Escherichia coli flgE Flagellar hook protein FlgE [P75937]

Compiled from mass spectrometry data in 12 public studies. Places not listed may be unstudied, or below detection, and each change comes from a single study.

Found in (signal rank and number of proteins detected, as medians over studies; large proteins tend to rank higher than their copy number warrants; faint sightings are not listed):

- cultured cells (Escherichia coli with Piromyces finnis) — no. 790 of 1600 (1 study)
- biofilm — no. 1700 of 2400 (1 study)

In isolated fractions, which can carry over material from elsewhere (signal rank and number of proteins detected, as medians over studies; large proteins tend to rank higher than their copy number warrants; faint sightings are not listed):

- cultured cells, extracellular vesicles — no. 61 of 750 (1 study)
- colony biofilm, outer membrane and extracellular matrix — no. 120 of 610 (1 study)

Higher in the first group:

- human serum vs RPMI medium, 2 h, in Escherichia coli clinical strain MS14384 cells: 1.8× (n=6)
- 90 min outgrowth vs stationary phase (0 min), in Escherichia coli K-12 cells growing in LB: 2× (n=2)
- hfq deletion vs wild type, in Escherichia coli K-12 MG1655 cells grown in Gutnick minimal medium and nitrogen-starved for 24 h: 5.2× (n=3)
- nitroxoline-resistant mutant M7 vs wild type, in Escherichia coli ATCC 25922 grown to early stationary phase in Mueller-Hinton broth: 2.4× (n=4)

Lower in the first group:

- TMN vs water control, in biofilms of Escherichia coli strain Ec223: 2.2× (n=4)
- carbon starvation (4 h in M9 salts without carbon) vs exponential growth in LB, in Escherichia coli K-12 cultures grown in LB: 14× (n=2)
- stationary phase (22 h) vs exponential phase (3 h), in Escherichia coli BLR(DE3) cells grown in Luria Bertani broth: 12× (n=5)
- tolC ybjP double deletion vs wild type, exponential phase, in Escherichia coli BW25113 cells grown in Mueller Hinton broth, exponential phase: 35× (n=3)
- tolC ybjP double deletion vs wild type, stationary phase, in Escherichia coli BW25113 cells grown in Mueller Hinton broth, stationary phase: quantified only in WT stationary (n=3)
- tsp deletion vs wild type, in Escherichia coli K-12 MG1655 cells in late stationary phase LB culture: 1.9× (n=3)

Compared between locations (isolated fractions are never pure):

- outer membrane vesicles vs parent whole bacteria, in Escherichia coli cultured cells: quantified only in OMVs (n=3)